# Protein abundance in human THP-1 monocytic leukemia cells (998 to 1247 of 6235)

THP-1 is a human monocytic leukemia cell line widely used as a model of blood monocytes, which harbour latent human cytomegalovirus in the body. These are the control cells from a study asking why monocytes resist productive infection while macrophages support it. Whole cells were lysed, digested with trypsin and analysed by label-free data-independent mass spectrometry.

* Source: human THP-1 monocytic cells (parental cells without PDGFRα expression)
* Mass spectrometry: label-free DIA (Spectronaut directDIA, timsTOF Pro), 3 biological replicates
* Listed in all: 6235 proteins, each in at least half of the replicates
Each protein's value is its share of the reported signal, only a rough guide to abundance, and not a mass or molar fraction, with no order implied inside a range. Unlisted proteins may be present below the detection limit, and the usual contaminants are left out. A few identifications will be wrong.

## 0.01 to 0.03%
gene,protein name
ABCF1,ATP-binding cassette sub-family F member 1
ACSL3,Fatty acid CoA ligase Acsl3
ACTL6A,Actin-like protein 6A
ACY1,Aminoacylase-1
ADK,Adenosine kinase
AFG3L2,Mitochondrial inner membrane m-AAA protease component AFG3L2
AHCYL1,S-adenosylhomocysteine hydrolase-like protein 1
AKR1A1,Aldo-keto reductase family 1 member A1
ALDH1L2,Mitochondrial 10-formyltetrahydrofolate dehydrogenase
ANP32E,Acidic leucine-rich nuclear phosphoprotein 32 family member E
AP1G1,AP-1 complex subunit gamma-1
AP1M1,AP-1 complex subunit mu-1
AP2A1,AP-2 complex subunit alpha-1
APMAP,Adipocyte plasma membrane-associated protein
APOBR,Apolipoprotein B receptor
ARHGAP15,Rho GTPase-activating protein 15
ARHGAP4,Rho GTPase-activating protein 4
ARHGAP45,Rho GTPase-activating protein 45
ARL6IP5,PRA1 family protein 3
ARL8A,ADP-ribosylation factor-like protein 8A
ATP5MG,"ATP synthase F(0) complex subunit g, mitochondrial"
ATP5PD,"ATP synthase peripheral stalk subunit d, mitochondrial"
ATP6AP1,V-type proton ATPase subunit S1
AUP1,Lipid droplet-regulating VLDL assembly factor AUP1
BAX,Apoptosis regulator BAX
BCAT1,"Branched-chain-amino-acid aminotransferase, cytosolic"
BLMH,Bleomycin hydrolase
BST1,ADP-ribosyl cyclase/cyclic ADP-ribose hydrolase 2
BTAF1,TATA-binding protein-associated factor 172
BTF3L4,Transcription factor BTF3 homolog 4
CAD,Multifunctional protein CAD
CAPN2,Calpain-2 catalytic subunit
CARHSP1,Calcium-regulated heat-stable protein 1
CBFB,Core-binding factor subunit beta
CBX1,Chromobox protein homolog 1
CCDC124,Coiled-coil domain-containing protein 124
CD47,Leukocyte surface antigen CD47
CHID1,Chitinase domain-containing protein 1
CIAPIN1,Anamorsin
CKAP5,Cytoskeleton-associated protein 5
CLINT1,Clathrin interactor 1
COASY,Bifunctional coenzyme A synthase
COPS5,COP9 signalosome complex subunit 5
CPPED1,Serine/threonine-protein phosphatase CPPED1
CRKL,Crk-like protein
CSTB,Cystatin-B
CSTF2,Cleavage stimulation factor subunit 2
CTBP1,C-terminal-binding protein 1
CTSC,Dipeptidyl peptidase 1
CWC15,Spliceosome-associated protein CWC15 homolog
CYC1,"Cytochrome c1, heme protein, mitochondrial"
DDX18,ATP-dependent RNA helicase DDX18
DEF6,Differentially expressed in FDCP 6 homolog
DIAPH1,Protein diaphanous homolog 1
DRAP1,Dr1-associated corepressor
DYNC1I2,Cytoplasmic dynein 1 intermediate chain 2
EBNA1BP2,Probable rRNA-processing protein EBP2
EIF2B4,Translation initiation factor eIF2B subunit delta
EIF4G2,Eukaryotic translation initiation factor 4 gamma 2
EIF5,Eukaryotic translation initiation factor 5
ELANE,Neutrophil elastase
EMC1,ER membrane protein complex subunit 1
ERGIC3,Endoplasmic reticulum-Golgi intermediate compartment protein 3
EXOSC4,Exosome complex component RRP41
FKBP5,Peptidyl-prolyl cis-trans isomerase FKBP5
FKBP8,Peptidyl-prolyl cis-trans isomerase FKBP8
FLII,Protein flightless-1 homolog
G3BP2,Ras GTPase-activating protein-binding protein 2
GBE1,"1,4-alpha-glucan-branching enzyme"
GGCT,Gamma-glutamylcyclotransferase
GMPPA,Mannose-1-phosphate guanylyltransferase regulatory subunit alpha
GMPPB,Mannose-1-phosphate guanylyltransferase catalytic subunit beta
GNB1,Guanine nucleotide-binding protein G(I)/G(S)/G(T) subunit beta-1
GNB2,Guanine nucleotide-binding protein G(I)/G(S)/G(T) subunit beta-2
GPD2,"Glycerol-3-phosphate dehydrogenase, mitochondrial"
GSS,Glutathione synthetase
GSTK1,Glutathione S-transferase kappa 1
H2AX,Histone H2AX
HAGH,"Hydroxyacylglutathione hydrolase, mitochondrial"
HDAC2,Histone deacetylase 2
HDGFL2,Hepatoma-derived growth factor-related protein 2
HK1,Hexokinase-1
HNMT,Histamine N-methyltransferase
HSD17B11,Estradiol 17-beta-dehydrogenase 11
HSPA14,Heat shock 70 kDa protein 14
HSPA4L,Heat shock 70 kDa protein 4L
HTATSF1,17S U2 SnRNP complex component HTATSF1
HUWE1,E3 ubiquitin-protein ligase HUWE1
IDH3G,"Isocitrate dehydrogenase [NAD] subunit gamma, mitochondrial"
IFI16,Gamma-interferon-inducible protein 16
IFI35,Interferon-induced 35 kDa protein
IGF2R,Cation-independent mannose-6-phosphate receptor
IMPDH1,Inosine-5'-monophosphate dehydrogenase 1
IPO5,Importin-5
IST1,IST1 homolog
ITGAL,Integrin alpha-L
KCNAB2,Voltage-gated potassium channel subunit beta-2
KRT20,"Keratin, type I cytoskeletal 20"
LACTB2,Endoribonuclease LACTB2
LAMTOR1,Ragulator complex protein LAMTOR1
LETM1,Mitochondrial proton/calcium exchanger protein
LPCAT2,Lysophosphatidylcholine acyltransferase 2
LRPAP1,Alpha-2-macroglobulin receptor-associated protein
LUC7L,Putative RNA-binding protein Luc7-like 1
LYPLAL1,Lysophospholipase-like protein 1
M6PR,Cation-dependent mannose-6-phosphate receptor
MAGEB2,Melanoma-associated antigen B2
MARCKS,Myristoylated alanine-rich C-kinase substrate
MESD,LRP chaperone MESD
MKI67,Proliferation marker protein Ki-67
MPST,3-mercaptopyruvate sulfurtransferase
MRC2,C-type mannose receptor 2
MRPL37,Large ribosomal subunit protein mL37
MRPL9,Large ribosomal subunit protein bL9m
MTCH1,Mitochondrial carrier homolog 1
MTREX,Exosome RNA helicase MTR4
MYBBP1A,Myb-binding protein 1A
MYO1F,Unconventional myosin-If
NAE1,NEDD8-activating enzyme E1 regulatory subunit
NANS,N-acetylneuraminate-9-phosphate synthase
NCAPG2,Condensin-2 complex subunit G2
NCAPH,Condensin complex subunit 2
NCLN,BOS complex subunit NCLN
NEK9,Serine/threonine-protein kinase Nek9
NHERF1,Na(+)/H(+) exchange regulatory cofactor NHE-RF1
NIT2,Omega-amidase NIT2
NPEPPS,Puromycin-sensitive aminopeptidase
NSDHL,"Sterol-4-alpha-carboxylate 3-dehydrogenase, decarboxylating"
NUMA1,Nuclear mitotic apparatus protein 1
NUP133,Nuclear pore complex protein Nup133
NUP50,Nuclear pore complex protein Nup50
NUP93,Nuclear pore complex protein Nup93
OAS2,2'-5'-oligoadenylate synthase 2
OAS3,2'-5'-oligoadenylate synthase 3
OAT,"Ornithine aminotransferase, mitochondrial"
OPA1,"Dynamin-like GTPase OPA1, mitochondrial"
OTUB1,Ubiquitin thioesterase OTUB1
OTULINL,Inactive ubiquitin thioesterase OTULINL
PAFAH1B1,Platelet-activating factor acetylhydrolase IB subunit beta
PAXBP1,PAX3- and PAX7-binding protein 1
PAXX,Protein PAXX
PC,"Pyruvate carboxylase, mitochondrial"
PCM1,Pericentriolar material 1 protein
PDCD4,Programmed cell death protein 4
PDHA1,"Pyruvate dehydrogenase E1 component subunit alpha, somatic form, mitochondrial"
PLEK,Pleckstrin
PLOD3,Multifunctional procollagen lysine hydroxylase and glycosyltransferase LH3
PNN,Pinin
POLD1,DNA polymerase delta catalytic subunit
POLR2E,"DNA-directed RNA polymerases I, II, and III subunit RPABC1"
PPID,Peptidyl-prolyl cis-trans isomerase D
PPIE,Peptidyl-prolyl cis-trans isomerase E
PPM1B,Protein phosphatase 1B
PPP1CB,Serine/threonine-protein phosphatase PP1-beta catalytic subunit
PPP1R9B,Neurabin-2
PPP2R2A,Serine/threonine-protein phosphatase 2A 55 kDa regulatory subunit B alpha isoform
PPP3CA,Protein phosphatase 3 catalytic subunit alpha
PPP6R1,Serine/threonine-protein phosphatase 6 regulatory subunit 1
PREB,Guanine nucleotide-exchange factor SEC12
PREX1,"Phosphatidylinositol 3,4,5-trisphosphate-dependent Rac exchanger 1 protein"
PRRC2C,Protein PRRC2C
PSMB3,Proteasome subunit beta type-3
PSMD8,26S proteasome non-ATPase regulatory subunit 8
PTBP3,Polypyrimidine tract-binding protein 3
PTER,N-acetyltaurine hydrolase
PTPRF,Receptor-type tyrosine-protein phosphatase F
PUM3,Pumilio homolog 3
PWP1,Periodic tryptophan protein 1 homolog
PYGB,"Glycogen phosphorylase, brain form"
PYM1,Partner of Y14 and mago
RAB18,Ras-related protein Rab-18
RAB1B,Ras-related protein Rab-1B
RAB21,Ras-related protein Rab-21
RAB32,Ras-related protein Rab-32
RAB3GAP2,Rab3 GTPase-activating protein non-catalytic subunit
RABL6,Rab-like protein 6
RAC1,Ras-related C3 botulinum toxin substrate 1
RAD23A,UV excision repair protein RAD23 homolog A
RBBP7,Histone-binding protein RBBP7
RBM17,Splicing factor 45
REPS1,RalBP1-associated Eps domain-containing protein 1
RFC2,Replication factor C subunit 2
RFC4,Replication factor C subunit 4
RHEB,GTP-binding protein Rheb
RNASET2,Ribonuclease T2
RPL26L1,Ribosomal protein uL24-like
RPL38,Large ribosomal subunit protein eL38
RTCB,RNA-splicing ligase RtcB homolog
RUFY1,RUN and FYVE domain-containing protein 1
SAFB2,Scaffold attachment factor B2
SART3,"Spliceosome associated factor 3, U4/U6 recycling protein"
SCAMP3,Secretory carrier-associated membrane protein 3
SDCBP,Syntenin-1
SDHB,"Succinate dehydrogenase [ubiquinone] iron-sulfur subunit, mitochondrial"
SDSL,Serine dehydratase-like
SEC23B,Protein transport protein Sec23B
SEC24C,Protein transport protein Sec24C
SEC31A,Protein transport protein Sec31A
SELENOH,Selenoprotein H
SEPTIN9,Septin-9
SH3BGRL3,SH3 domain-binding glutamic acid-rich-like protein 3
SLC29A1,Equilibrative nucleoside transporter 1
SLC2A1,"Solute carrier family 2, facilitated glucose transporter member 1"
SLC7A5,Large neutral amino acids transporter small subunit 1
SMARCC1,SWI/SNF complex subunit SMARCC1
SNAP23,Synaptosomal-associated protein 23
SNW1,SNW domain-containing protein 1
SNX2,Sorting nexin-2
SOD2,"Superoxide dismutase [Mn], mitochondrial"
SPATS2L,SPATS2-like protein
SPCS3,Signal peptidase complex subunit 3
SRRM1,Serine/arginine repetitive matrix protein 1
STK10,Serine/threonine-protein kinase 10
STRAP,Serine-threonine kinase receptor-associated protein
STT3B,Dolichyl-diphosphooligosaccharide--protein glycosyltransferase subunit STT3B
SUCLA2,"Succinate--CoA ligase [ADP-forming] subunit beta, mitochondrial"
SUCLG2,"Succinate--CoA ligase [GDP-forming] subunit beta, mitochondrial"
SUPT5H,Transcription elongation factor SPT5
SWAP70,Switch-associated protein 70
SYK,Tyrosine-protein kinase SYK
SYMPK,Symplekin
TBC1D5,TBC1 domain family member 5
TM9SF4,Transmembrane 9 superfamily member 4
TMED2,Transmembrane emp24 domain-containing protein 2
TMX3,Protein disulfide-isomerase TMX3
TOMM20,Mitochondrial import receptor subunit TOM20 homolog
TOMM70,Mitochondrial import receptor subunit TOM70
TPR,Nucleoprotein TPR
TRIM21,E3 ubiquitin-protein ligase TRIM21
TRIR,Telomerase RNA component interacting RNase
TRMT10C,tRNA methyltransferase 10 homolog C
TTC1,Tetratricopeptide repeat protein 1
TTC5,Tetratricopeptide repeat protein 5
TUBA1C,Tubulin alpha-1C chain
TXNDC17,Thioredoxin domain-containing protein 17
TXNL1,Thioredoxin-like protein 1
UBA6,Ubiquitin-like modifier-activating enzyme 6
UBAP2L,Ubiquitin-associated protein 2-like
UBE2K,Ubiquitin-conjugating enzyme E2 K
UBE2V1,Ubiquitin-conjugating enzyme E2 variant 1
UBXN1,UBX domain-containing protein 1
UPF1,Regulator of nonsense transcripts 1
USO1,General vesicular transport factor p115
USP14,Ubiquitin carboxyl-terminal hydrolase 14
VPS36,Vacuolar protein-sorting-associated protein 36
VRK1,Serine/threonine-protein kinase VRK1
XPO1,Exportin-1
XPO7,Exportin-7
YWHAQ,14-3-3 protein theta
ZC3HAV1,Zinc finger CCCH-type antiviral protein 1